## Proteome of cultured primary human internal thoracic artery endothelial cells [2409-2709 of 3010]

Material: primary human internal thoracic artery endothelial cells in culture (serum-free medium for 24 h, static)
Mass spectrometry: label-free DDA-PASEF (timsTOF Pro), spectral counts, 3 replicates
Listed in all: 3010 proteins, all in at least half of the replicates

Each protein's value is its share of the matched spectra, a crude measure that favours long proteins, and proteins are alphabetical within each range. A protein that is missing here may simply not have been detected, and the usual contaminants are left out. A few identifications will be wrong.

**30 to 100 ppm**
AASDHPPT (L-aminoadipate-semialdehyde dehydrogenase-phosphopantetheinyl transferase) [Q9NRN7]
ABCB7 (Iron-sulfur clusters transporter ABCB7, mitochondrial) [O75027]
ABCF2 (ATP-binding cassette sub-family F member 2) [Q9UG63]
ABCF3 (ATP-binding cassette sub-family F member 3) [Q9NUQ8]
ABI2 (Abl interactor 2) [Q9NYB9]
ABR (Active breakpoint cluster region-related protein) [Q12979]
ACSL1 (Long-chain-fatty-acid--CoA ligase 1) [P33121]
AGO3/AGO2 (Protein argonaute-3) [Q9H9G7]
AGRN (Agrin) [O00468]
AIDA (Axin interactor, dorsalization-associated protein) [Q96BJ3]
AK4 (Adenylate kinase 4, mitochondrial) [P27144]
AKAP8 (A-kinase anchor protein 8) [O43823]
AKT1S1 (Proline-rich AKT1 substrate 1) [Q96B36]
ANGPTL2 (Angiopoietin-related protein 2) [Q9UKU9]
ANKS1A (Ankyrin repeat and SAM domain-containing protein 1A) [Q92625]
ANO10 (Anoctamin-10) [Q9NW15]
AP2S1 (AP-2 complex subunit sigma) [P53680]
APOBEC3C (DNA dC->dU-editing enzyme APOBEC-3C) [Q9NRW3]
APOE (Apolipoprotein E) [P02649]
APOO (MICOS complex subunit MIC26) [Q9BUR5]
ARF5 (ADP-ribosylation factor 5) [P84085]
ARFGEF2 (Brefeldin A-inhibited guanine nucleotide-exchange protein 2) [Q9Y6D5]
ARFIP1 (Arfaptin-1) [P53367]
ARHGEF10 (Rho guanine nucleotide exchange factor 10) [O15013]
ARMC10 (Armadillo repeat-containing protein 10) [Q8N2F6]
ASAP1 (Arf-GAP with SH3 domain, ANK repeat and PH domain-containing protein 1) [Q9ULH1]
ASAP2 (Arf-GAP with SH3 domain, ANK repeat and PH domain-containing protein 2) [O43150]
ATP11C (Phospholipid-transporting ATPase IG) [Q8NB49]
ATP1B1 (Sodium/potassium-transporting ATPase subunit beta-1) [P05026]
ATP6V0C (V-type proton ATPase 16 kDa proteolipid subunit c) [P27449]
BRCC3 (Lys-63-specific deubiquitinase BRCC36) [P46736]
BRD3 (Bromodomain-containing protein 3) [Q15059]
BRIX1 (Ribosome biogenesis protein BRX1 homolog) [Q8TDN6]
BTD (Biotinidase) [P43251]
BZW2 (eIF5-mimic protein 1) [Q9Y6E2]
C12orf57 (Protein C10) [Q99622]
CAV2 (Caveolin-2) [P51636]
CBL (E3 ubiquitin-protein ligase CBL) [P22681]
CC2D1A (Coiled-coil and C2 domain-containing protein 1A) [Q6P1N0]
CCDC6 (Coiled-coil domain-containing protein 6) [Q16204]
CCDC86 (Coiled-coil domain-containing protein 86) [Q9H6F5]
CDC42EP1 (Cdc42 effector protein 1) [Q00587]
CDC73 (Parafibromin) [Q6P1J9]
CDK12 (Cyclin-dependent kinase 12) [Q9NYV4]
CELF2 (CUGBP Elav-like family member 2) [O95319]
CERS2 (Ceramide synthase 2) [Q96G23]
CERT1 (Ceramide transfer protein) [Q9Y5P4]
CETN2 (Centrin-2) [P41208]
CHERP (Calcium homeostasis endoplasmic reticulum protein) [Q8IWX8]
CHMP4A (Charged multivesicular body protein 4a) [Q9BY43]
CIAO1 (Probable cytosolic iron-sulfur protein assembly protein CIAO1) [O76071]
CIAO2B (Cytosolic iron-sulfur assembly component 2B) [Q9Y3D0]
CISD2 (CDGSH iron-sulfur domain-containing protein 2) [Q8N5K1]
CLPP (ATP-dependent Clp protease proteolytic subunit, mitochondrial) [Q16740]
COMMD4 (COMM domain-containing protein 4) [Q9H0A8]
COMMD9 (COMM domain-containing protein 9) [Q9P000]
COQ9 (Ubiquinone biosynthesis protein COQ9, mitochondrial) [O75208]
COX6A1 (Cytochrome c oxidase subunit 6A1, mitochondrial) [P12074]
CPNE2 (Copine-2) [Q96FN4]
CRELD2 (Protein disulfide isomerase CRELD2) [Q6UXH1]
CRLF3 (Cytokine receptor-like factor 3) [Q8IUI8]
CTBS (Di-N-acetylchitobiase) [Q01459]
CYB5A (Cytochrome b5) [P00167]
DAD1 (Dolichyl-diphosphooligosaccharide--protein glycosyltransferase subunit DAD1) [P61803]
DBT (Lipoamide acyltransferase component of branched-chain alpha-keto acid dehydrogenase complex, mitochondrial) [P11182]
DDX39A (ATP-dependent RNA helicase DDX39A) [O00148]
DHX30 (ATP-dependent RNA helicase DHX30) [Q7L2E3]
DIPK2A (Divergent protein kinase domain 2A) [Q8NDZ4]
DNAJC19 (Mitochondrial import inner membrane translocase subunit TIM14) [Q96DA6]
DNAJC9 (DnaJ homolog subfamily C member 9) [Q8WXX5]
DRG2 (Developmentally-regulated GTP-binding protein 2) [P55039]
DTD1 (D-aminoacyl-tRNA deacylase 1) [Q8TEA8]
EFL1 (Elongation factor-like GTPase 1) [Q7Z2Z2]
EIF4E2 (Eukaryotic translation initiation factor 4E type 2) [O60573]
EIF4EBP1 (Eukaryotic translation initiation factor 4E-binding protein 1) [Q13541]
ENO2 (Gamma-enolase) [P09104]
ENPP4 (Bis(5'-adenosyl)-triphosphatase ENPP4) [Q9Y6X5]
ESAM (Endothelial cell-selective adhesion molecule) [Q96AP7]
ESYT2 (Extended synaptotagmin-2) [A0FGR8]
EXOSC1 (Exosome complex component CSL4) [Q9Y3B2]
EXOSC10 (Exosome complex component 10) [Q01780]
EXOSC2 (Exosome complex component RRP4) [Q13868]
EXOSC3 (Exosome complex component RRP40) [Q9NQT5]
FAM107B (Protein FAM107B) [Q9H098]
FGF2 (Fibroblast growth factor 2) [P09038]
FIP1L1 (Pre-mRNA 3'-end-processing factor FIP1) [Q6UN15]
FN3K (Fructosamine-3-kinase) [Q9H479]
FNDC3A (Fibronectin type-III domain-containing protein 3A) [Q9Y2H6]
FNTB (Protein farnesyltransferase subunit beta) [P49356]
FTO (Alpha-ketoglutarate-dependent dioxygenase FTO) [Q9C0B1]
GAK (Cyclin-G-associated kinase) [O14976]
GALE (UDP-glucose 4-epimerase) [Q14376]
GHITM (Growth hormone-inducible transmembrane protein) [Q9H3K2]
GID8 (Glucose-induced degradation protein 8 homolog) [Q9NWU2]
GIMAP7 (GTPase IMAP family member 7) [Q8NHV1]
GIMAP8 (GTPase IMAP family member 8) [Q8ND71]
GMDS (GDP-mannose 4,6 dehydratase) [O60547]
GMPR (GMP reductase 1) [P36959]
GNG11 (Guanine nucleotide-binding protein G(I)/G(S)/G(O) subunit gamma-11) [P61952]
GNPDA2 (Glucosamine-6-phosphate deaminase 2) [Q8TDQ7]
GNPNAT1 (Glucosamine 6-phosphate N-acetyltransferase) [Q96EK6]
GOLGB1 (Golgin subfamily B member 1) [Q14789]
GON7 (EKC/KEOPS complex subunit GON7) [Q9BXV9]
GOSR1 (Golgi SNAP receptor complex member 1) [O95249]
GPKOW (G-patch domain and KOW motifs-containing protein) [Q92917]
GTF2E1 (General transcription factor IIE subunit 1) [P29083]
GTPBP1 (GTP-binding protein 1) [O00178]
GUSB (Beta-glucuronidase) [P08236]
HDDC3 (Guanosine-3',5'-bis(diphosphate) 3'-pyrophosphohydrolase MESH1) [Q8N4P3]
HERC4 (Probable E3 ubiquitin-protein ligase HERC4) [Q5GLZ8]
HMGN4 (High mobility group nucleosome-binding domain-containing protein 4) [O00479]
IKBKG (NF-kappa-B essential modulator) [Q9Y6K9]
JAK1 (Tyrosine-protein kinase JAK1) [P23458]
KANK3 (KN motif and ankyrin repeat domain-containing protein 3) [Q6NY19]
KDR (Vascular endothelial growth factor receptor 2) [P35968]
KIF13B (Kinesin-like protein KIF13B) [Q9NQT8]
KLC4 (Kinesin light chain 4) [Q9NSK0]
LAMTOR5 (Ragulator complex protein LAMTOR5) [O43504]
LARP4 (La-related protein 4) [Q71RC2]
LIMD2 (LIM domain-containing protein 2) [Q9BT23]
LOX (Protein-lysine 6-oxidase) [P28300]
LPCAT2 (Lysophosphatidylcholine acyltransferase 2) [Q7L5N7]
LSM14A (Protein LSM14 homolog A) [Q8ND56]
LSM5 (U6 snRNA-associated Sm-like protein LSm5) [Q9Y4Y9]
MAGED2 (Melanoma-associated antigen D2) [Q9UNF1]
MAN2A1 (Alpha-mannosidase 2) [Q16706]
MAP2K1 (Dual specificity mitogen-activated protein kinase kinase 1) [Q02750]
MCCC1 (Methylcrotonoyl-CoA carboxylase subunit alpha, mitochondrial) [Q96RQ3]
MCM7 (DNA replication licensing factor MCM7) [P33993]
MED4 (Mediator of RNA polymerase II transcription subunit 4) [Q9NPJ6]
MFF (Mitochondrial fission factor) [Q9GZY8]
MFN2 (Mitofusin-2) [O95140]
MICAL1 ([F-actin]-monooxygenase MICAL1) [Q8TDZ2]
MLKL (Mixed lineage kinase domain-like protein) [Q8NB16]
MLST8 (Target of rapamycin complex subunit LST8) [Q9BVC4]
MME (Neprilysin) [P08473]
MPG (DNA-3-methyladenine glycosylase) [P29372]
MPZL1 (Myelin protein zero-like protein 1) [O95297]
MRC2 (C-type mannose receptor 2) [Q9UBG0]
MROH1 (Maestro heat-like repeat-containing protein family member 1) [Q8NDA8]
MRPL22 (Large ribosomal subunit protein uL22m) [Q9NWU5]
MRPL24 (Large ribosomal subunit protein uL24m) [Q96A35]
MRPL27 (Large ribosomal subunit protein bL27m) [Q9P0M9]
MRPL32 (Large ribosomal subunit protein bL32m) [Q9BYC8]
MRPL41 (Large ribosomal subunit protein mL41) [Q8IXM3]
MRPL50 (Large ribosomal subunit protein mL50) [Q8N5N7]
MRPS14 (Small ribosomal subunit protein uS14m) [O60783]
MRPS18A (Large ribosomal subunit protein mL66) [Q9NVS2]
MRPS28 (Small ribosomal subunit protein bS1m) [Q9Y2Q9]
MRPS35 (Small ribosomal subunit protein mS35) [P82673]
MSRA (Mitochondrial peptide methionine sulfoxide reductase) [Q9UJ68]
MTCL1 (Microtubule cross-linking factor 1) [Q9Y4B5]
MTMR6 (Phosphatidylinositol-3,5-bisphosphate 3-phosphatase MTMR6) [Q9Y217]
MYADM (Myeloid-associated differentiation marker) [Q96S97]
MYH10 (Myosin-10) [P35580]
MZT2B (Mitotic-spindle organizing protein 2B) [Q6NZ67]
NAPRT (Nicotinate phosphoribosyltransferase) [Q6XQN6]
NBAS (NBAS subunit of NRZ tethering complex) [A2RRP1]
NDUFA2 (NADH dehydrogenase [ubiquinone] 1 alpha subcomplex subunit 2) [O43678]
NDUFB8 (NADH dehydrogenase [ubiquinone] 1 beta subcomplex subunit 8, mitochondrial) [O95169]
NDUFS4 (NADH dehydrogenase [ubiquinone] iron-sulfur protein 4, mitochondrial) [O43181]
NECTIN2 (Nectin-2) [Q92692]
NEDD8 (Ubiquitin-like protein NEDD8) [Q15843]
NIF3L1 (NIF3-like protein 1) [Q9GZT8]
NIPSNAP3A (Protein NipSnap homolog 3A) [Q9UFN0]
NKIRAS2 (NF-kappa-B inhibitor-interacting Ras-like protein 2) [Q9NYR9]
NOC2L (Nucleolar complex protein 2 homolog) [Q9Y3T9]
NRDC (Nardilysin) [O43847]
NUBP2 (Cytosolic Fe-S cluster assembly factor NUBP2) [Q9Y5Y2]
NUMB (Protein numb homolog) [P49757]
OGT (UDP-N-acetylglucosamine--peptide N-acetylglucosaminyltransferase 110 kDa subunit) [O15294]
OVCA2 (Esterase OVCA2) [Q8WZ82]
PAAF1 (Proteasomal ATPase-associated factor 1) [Q9BRP4]
PANK4 (4'-phosphopantetheine phosphatase) [Q9NVE7]
PCDH1 (Protocadherin-1) [Q08174]
PCYOX1L (Prenylcysteine oxidase 1-like) [Q8NBM8]
PES1 (Pescadillo homolog) [O00541]
PFDN4 (Prefoldin subunit 4) [Q9NQP4]
PGAM5 (Serine/threonine-protein phosphatase PGAM5, mitochondrial) [Q96HS1]
PGM1 (Phosphoglucomutase-1) [P36871]
PI4K2A (Phosphatidylinositol 4-kinase type 2-alpha) [Q9BTU6]
PIGT (GPI-anchor transamidase component PIGT) [Q969N2]
PIK3C3 (Phosphatidylinositol 3-kinase catalytic subunit type 3) [Q8NEB9]
PIK3R4 (Phosphoinositide 3-kinase regulatory subunit 4) [Q99570]
PLA2G4A (Cytosolic phospholipase A2) [P47712]
PLSCR3 (Phospholipid scramblase 3) [Q9NRY6]
POFUT2 (GDP-fucose protein O-fucosyltransferase 2) [Q9Y2G5]
POGLUT2 (Protein O-glucosyltransferase 2) [Q6UW63]
POGZ (Pogo transposable element with ZNF domain) [Q7Z3K3]
POLR2C (DNA-directed RNA polymerase II subunit RPB3) [P19387]
PPIF (Peptidyl-prolyl cis-trans isomerase F, mitochondrial) [P30405]
PPIH (Peptidyl-prolyl cis-trans isomerase H) [O43447]
PPME1 (Protein phosphatase methylesterase 1) [Q9Y570]
PPP1R10 (Serine/threonine-protein phosphatase 1 regulatory subunit 10) [Q96QC0]
PRP4K (Serine/threonine-protein kinase PRP4 homolog) [Q13523]
PSMF1 (Proteasome inhibitor PI31 subunit) [Q92530]
PSMG2 (Proteasome assembly chaperone 2) [Q969U7]
PTMA (Prothymosin alpha) [P06454]
PUM3 (Pumilio homolog 3) [Q15397]
RAB22A (Ras-related protein Rab-22A) [Q9UL26]
RAB27A (Ras-related protein Rab-27A) [P51159]
RAB8B (Ras-related protein Rab-8B) [Q92930]
RABEP2 (Rab GTPase-binding effector protein 2) [Q9H5N1]
RABGAP1L (Rab GTPase-activating protein 1-like) [Q5R372]
RABL6 (Rab-like protein 6) [Q3YEC7]
RAD23A (UV excision repair protein RAD23 homolog A) [P54725]
RAD50 (DNA repair protein RAD50) [Q92878]
RAP2A (Ras-related protein Rap-2a) [P10114]
RAPH1 (Ras-associated and pleckstrin homology domains-containing protein 1) [Q70E73]
RBM26 (RNA-binding protein 26) [Q5T8P6]
RCL1 (RNA 3'-terminal phosphate cyclase-like protein) [Q9Y2P8]
RDH11 (Retinol dehydrogenase 11) [Q8TC12]
RELL1 (RELT-like protein 1) [Q8IUW5]
RGS3 (Regulator of G-protein signaling 3) [P49796]
RHOC (Rho-related GTP-binding protein RhoC) [P08134]
RHOT2 (Mitochondrial Rho GTPase 2) [Q8IXI1]
RICTOR (Rapamycin-insensitive companion of mTOR) [Q6R327]
RIDA (2-iminobutanoate/2-iminopropanoate deaminase) [P52758]
RIPOR1 (Rho family-interacting cell polarization regulator 1) [Q6ZS17]
RMDN1 (Regulator of microtubule dynamics protein 1) [Q96DB5]
RNF113A (E3 ubiquitin-protein ligase RNF113A) [O15541]
RNF181 (E3 ubiquitin-protein ligase RNF181) [Q9P0P0]
ROBO4 (Roundabout homolog 4) [Q8WZ75]
RPS6KA3 (Ribosomal protein S6 kinase alpha-3) [P51812]
RRAGA (Ras-related GTP-binding protein A) [Q7L523]
RRS1 (Ribosome biogenesis regulatory protein homolog) [Q15050]
SAFB (Scaffold attachment factor B1) [Q15424]
SAP30BP (SAP30-binding protein) [Q9UHR5]
SCOC (Short coiled-coil protein) [Q9UIL1]
SEC16A (Protein transport protein Sec16A) [O15027]
SELENOH (Selenoprotein H) [Q8IZQ5]
SEPTIN6 (Septin-6) [Q14141]
SHC1 (SHC-transforming protein 1) [P29353]
SKIC2 (Superkiller complex protein 2) [Q15477]
SLC25A29 (Mitochondrial basic amino acids transporter) [Q8N8R3]
SLC27A4 (Long-chain fatty acid transport protein 4) [Q6P1M0]
SLC2A1 (Solute carrier family 2, facilitated glucose transporter member 1) [P11166]
SLC30A7 (Zinc transporter 7) [Q8NEW0]
SLC4A7 (Sodium bicarbonate cotransporter 3) [Q9Y6M7]
SMC3 (Structural maintenance of chromosomes protein 3) [Q9UQE7]
SNX4 (Sorting nexin-4) [O95219]
SRP19 (Signal recognition particle 19 kDa protein) [P09132]
SRPK2 (SRSF protein kinase 2) [P78362]
STARD7 (StAR-related lipid transfer protein 7, mitochondrial) [Q9NQZ5]
STAT6 (Signal transducer and activator of transcription 6) [P42226]
STK38L (Serine/threonine-protein kinase 38-like) [Q9Y2H1]
STX5 (Syntaxin-5) [Q13190]
SUPT6H (Transcription elongation factor SPT6) [Q7KZ85]
SYNJ2BP (Synaptojanin-2-binding protein) [P57105]
TBC1D13 (TBC1 domain family member 13) [Q9NVG8]
TBCC (Tubulin-specific chaperone C) [Q15814]
TBCE (Tubulin-specific chaperone E) [Q15813]
TBL2 (Transducin beta-like protein 2) [Q9Y4P3]
TCF4 (Transcription factor 4) [P15884]
TCOF1 (Treacle protein) [Q13428]
TEK (Angiopoietin-1 receptor) [Q02763]
TFCP2 (Alpha-globin transcription factor CP2) [Q12800]
TGOLN2 (Trans-Golgi network integral membrane protein 2) [O43493]
THEM6 (Protein THEM6) [Q8WUY1]
THOC3 (THO complex subunit 3) [Q96J01]
TIA1 (Cytotoxic granule associated RNA binding protein TIA1) [P31483]
TIMM10 (Mitochondrial import inner membrane translocase subunit Tim10) [P62072]
TINAGL1 (Tubulointerstitial nephritis antigen-like) [Q9GZM7]
TLE1 (Transducin-like enhancer protein 1) [Q04724]
TMED1 (Transmembrane emp24 domain-containing protein 1) [Q13445]
TMED4 (Transmembrane emp24 domain-containing protein 4) [Q7Z7H5]
TMEM11 (Transmembrane protein 11, mitochondrial) [P17152]
TMEM214 (Transmembrane protein 214) [Q6NUQ4]
TMEM65 (Transmembrane protein 65) [Q6PI78]
TMEM70 (Transmembrane protein 70, mitochondrial) [Q9BUB7]
TOLLIP (Toll-interacting protein) [Q9H0E2]
TRAPPC4 (Trafficking protein particle complex subunit 4) [Q9Y296]
TRIR (Telomerase RNA component interacting RNase) [Q9BQ61]
TRMT1 (tRNA (guanine(26)-N(2))-dimethyltransferase) [Q9NXH9]
TSC22D1 (TSC22 domain family protein 1) [Q15714]
TSPAN9 (Tetraspanin-9) [O75954]
TTC38 (Tetratricopeptide repeat protein 38) [Q5R3I4]
TTYH3 (Protein tweety homolog 3) [Q9C0H2]
TUBB4A (Tubulin beta-4A chain) [P04350]
TUBG1 (Tubulin gamma-1 chain) [P23258]
TXNDC9 (Thioredoxin domain-containing protein 9) [O14530]
UBA5 (Ubiquitin-like modifier-activating enzyme 5) [Q9GZZ9]
UBE2L6 (Ubiquitin/ISG15-conjugating enzyme E2 L6) [O14933]
USE1 (Vesicle transport protein USE1) [Q9NZ43]
USP10 (Ubiquitin carboxyl-terminal hydrolase 10) [Q14694]
UTP15 (U3 small nucleolar RNA-associated protein 15 homolog) [Q8TED0]
UTP4 (U3 small nucleolar RNA-associated protein 4 homolog) [Q969X6]
VKORC1 (Vitamin K epoxide reductase complex subunit 1) [Q9BQB6]
VPS11 (Vacuolar protein sorting-associated protein 11 homolog) [Q9H270]
VPS26B (Vacuolar protein sorting-associated protein 26B) [Q4G0F5]
VPS36 (Vacuolar protein-sorting-associated protein 36) [Q86VN1]
VPS45 (Vacuolar protein sorting-associated protein 45) [Q9NRW7]
VPS51 (Vacuolar protein sorting-associated protein 51 homolog) [Q9UID3]
WDR4 (tRNA (guanine-N(7)-)-methyltransferase non-catalytic subunit WDR4) [P57081]
WNK1 (Serine/threonine-protein kinase WNK1) [Q9H4A3]
WTAP (Pre-mRNA-splicing regulator WTAP) [Q15007]
XRCC1 (DNA repair protein XRCC1) [P18887]
YIF1B (Protein YIF1B) [Q5BJH7]
YKT6 (Synaptobrevin homolog YKT6) [O15498]
YY1 (Transcriptional repressor protein YY1) [P25490]
ZFPL1 (Zinc finger protein-like 1) [O95159]